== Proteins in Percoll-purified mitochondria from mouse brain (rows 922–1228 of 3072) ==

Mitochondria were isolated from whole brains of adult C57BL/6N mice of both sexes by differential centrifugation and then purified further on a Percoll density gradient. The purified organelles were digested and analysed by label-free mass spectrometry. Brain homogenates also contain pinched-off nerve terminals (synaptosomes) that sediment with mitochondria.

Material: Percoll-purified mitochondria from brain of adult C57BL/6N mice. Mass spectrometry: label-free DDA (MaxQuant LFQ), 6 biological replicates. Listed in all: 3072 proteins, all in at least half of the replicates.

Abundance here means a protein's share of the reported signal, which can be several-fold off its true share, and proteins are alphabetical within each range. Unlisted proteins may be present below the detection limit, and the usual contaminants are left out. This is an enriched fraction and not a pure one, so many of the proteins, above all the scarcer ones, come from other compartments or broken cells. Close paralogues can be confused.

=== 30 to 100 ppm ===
Abhd10
Acat2
Acp6
Actr1b
Add3
Adh5
Adhfe1
Afg1l
Agl
Agpat5
Ahcy
Ahsa1
Aldh3a2
Ank1
Anks1b
Apoe
Arf5
Arl8b
Armc1
Arpc5
Arsb
Ass1
Atic
Atox1
Atp6ap2
Atp6v1g1
Bcap31
Bcas1
Bckdhb
Bcs1l
Blmh
Brk1
Calu
Capn2
Capns1
Capza1
Cbr4
Ccdc51
Cd200
Cd81
Cdc37
Cdh2
Cdk5
Cfl2
Chgb
Chmp4b
Cisd3
Ckap4
Ckap5
Clpx
Cntnap1
Coa3
Coa7
Cops2
Cops3
Cops4
Coq3
Coq5
Coq8a
Coro1b
Cox7a2l
Cpne6
Cpox
Cpt1a
Crip2
Cryab
Cryz
Csnk2a1
Csnk2b
Cyb5a
Cyb5b
Cyb5r1
Dap3
Dars1
Dglucy
Dguok
Dhodh
Diras2
Dlgap2
Dlgap3
Dmac2l
Dmtn
Dnaja1
Dnpep
Dtna
Dtymk
Dync1li1
Dynll1
Ecsit
Eif4b
Eif4h
Elob
Endod1
Eps15l1
Erp29
Fabp3
Fam210a
Fkbp2
Fkbp4
G6pdx
Gaa
Gars1
Gcsh
Gfap
Gfer
Gna13
Gnas
Gnaz
Gng12
Gng4
Gng7
Gpt2
Grb2
Grhpr
Gria1
Grin1
Grin2b
Grm3
Gsr
Hepacam
Homer3
Hsd17b8
Hsdl1
Hspa1a/Hspa1b
Hspa2
Htra2
Iba57
Ipo5
Isca1
Itsn1
Kcnab2
Kif1a
Klc1
Kras
Kyat3
Lancl1
Lars2
Lcp1
Letmd1
Lin7a
Lrrc7
Lypla1
Maip1
Mal2
Map1lc3a
Map4
Mcee
Mgll
Mix23
Mlycd
Mmab
Mpp3
Mrpl1
Mrpl37
Mrpl40
Mrps27
Mrps34
Mrps7
Mrps9
Msrb2
Mtfp1
Mtfr1l
Mtnd5
Myl12b
Myo6
Nap1l4
Nars1
Ncald
Ndrg4
Ndufa1
Ndufaf1
Ndufaf4
Nlgn3
Nln
Nptx1
Nptxr
Nrxn1
Nrxn3
Nt5c
Nudc
Ola1
Omp
Osbpl1a
Oxsm
Pabpc1
Pacsin2
Pcp4
Pdap1
Pdpr
Pdxp
Pgam5
Pgd
Pgp
Pin1
Plxna4
Pnpla8
Poldip2
Ppa1
Ppib
Ppm1e
Ppm1h
Ppp1r7
Ppp1r9a
Ppp1r9b
Ppp2r2a
Ppp2r5e
Ppp5c
Pptc7
Prkar1a
Prkcsh
Prxl2b
Psma2
Psma5
Psma7
Psmb1
Psmd11
Ptcd3
Ptgr3
Ptpa
Ptpn11
Ptprn2
Ptprs
Ptrh2
Pura
Rab39b
Rab3b
Rab5b
Rab6b
Rad23b
Ranbp1
Rars2
Rdh14
Rdx
Relch
Rgs7
Rhob
Rpl7
Rplp2
Rpn2
Rps10
Rps9
Rtn4ip1
S100a1
Sacm1l
Sars1
Sars2
Sbf1
Scai
Scarb2
Sco1
Sdr39u1
Selenbp1
Septin2
Shank3
Slc12a2
Slc1a4
Slc25a10
Slc25a27
Slc2a1
Slc2a3
Slc6a17
Smap1
Snd1
Snx2
Snx5
Spg7
Sptb
Sqor
Srgap3
Sri
Stmn2
Supv3l1
Syn3
Syne1
Syt7
Tamm41
Tars2
Tdrkh
Tfg
Them4
Timm8a1
Tmem11
Tmx2
Tnik
Tnr
Tollip
Tomm22
Tomm5
Tppp3
Tpt1
Traf3
Trim2
Trnt1
Twf2
Txnl1
Txnrd1
Ugp2
Uqcc2
Usp14
Usp9x
Vars2
Vat1
Vps26b
Vps29
Wdr37
Yars2
Yme1l1